== Sus scrofa UBR4, Ubiquitin protein ligase E3 component n-recognin 4 ==

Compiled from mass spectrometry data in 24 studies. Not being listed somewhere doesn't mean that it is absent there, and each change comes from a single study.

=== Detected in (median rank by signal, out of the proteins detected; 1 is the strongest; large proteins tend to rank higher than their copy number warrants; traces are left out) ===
anterior pituitary cells; #330 of 6400 (1 study)
pancreatic ductal organoids; #780 of 8300 (1 study)
endometrium; #750 of 5100 (1 study)
caudate nucleus; #790 of 5100 (1 study)
heart; #590 of 2400 (1 study)
cerebral cortex; #850 of 4600 (1 study)
oocytes; #830 of 1700 (1 study)
lung lower lobe; #1200 of 3200 (1 study)
IPEC-J2 cells; #990 of 2000 (1 study)
lung upper lobe; #1200 of 2900 (1 study)
airway leukocytes; #1200 of 2400 (1 study)
pituitary gland; #2000 of 6400 (1 study)
duodenum; #1500 of 3500 (1 study)
left atrium; #1800 of 5200 (1 study)
granulosa cells; #1600 of 3700 (2 studies, 1400 to 1700)
right atrium; #1900 of 5200 (1 study)
stomach pylorus; #1500 of 3000 (1 study)
right ventricle; #1900 of 5000 (1 study)
lung; #2100 of 6100 (1 study)
pancreas; #2200 of 6500 (2 studies, 2100 to 2200)
artery; #1200 of 2100 (1 study)
left ventricle; #2000 of 5000 (1 study)
lung; #2000 of 4600 (1 study)
jejunum; #1700 of 3500 (1 study)
proximal colon; #1700 of 3500 (1 study)
kidney; #1700 of 3300 (1 study)
liver; #2300 of 5600 (1 study)
distal colon; #1800 of 3200 (1 study)
longissimus dorsi muscle; #2300 of 5100 (1 study)
ileum; #2000 of 3300 (1 study)
skeletal muscle; #1900 of 3000 (1 study)
peripheral blood mononuclear cells; #1900 of 2800 (1 study)
cecum; #2300 of 3500 (1 study)

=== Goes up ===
longissimus dorsi muscle of small-body Lijiang pigs | 6 months vs 0 months old, small-body Lijiang pigs | 1.7x (n=3)